## TEX9 (Testis-expressed protein 9) in Homo sapiens

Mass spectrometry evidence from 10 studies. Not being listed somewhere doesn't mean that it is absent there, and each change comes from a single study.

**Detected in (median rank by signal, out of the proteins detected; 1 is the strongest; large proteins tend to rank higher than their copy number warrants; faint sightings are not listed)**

adrenal gland: no. 1300 of 6300 (1 study)
dental pulp stem cells: no. 2100 of 4400 (1 study)
AGS cells: no. 3300 of 5200 (2 studies, 3100 to 3400)
MM.1S cells: no. 4200 of 7600 (2 studies, 4100 to 4300)
Huh7 cells: no. 6300 of 11000 (1 study)

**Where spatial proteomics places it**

centrosome: HEK293 cells

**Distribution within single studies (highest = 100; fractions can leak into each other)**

fractions of neural stem cells: cytosol 100, whole 79, nucleus 35

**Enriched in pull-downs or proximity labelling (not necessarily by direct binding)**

CDK5RAP2 pull-down vs no-antibody control, DMSO-treated, in centrosome-bait immunoprecipitates from iPSC-derived human neural stem cells (day 15): quantified only in CDK5RAP2 DMSO (n=4)

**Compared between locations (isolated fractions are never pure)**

nucleus vs whole cell input, in human neural stem cells: 2.3× lower (n=4)
nucleus vs cytosol, in human neural stem cells: 2.8× lower (n=4)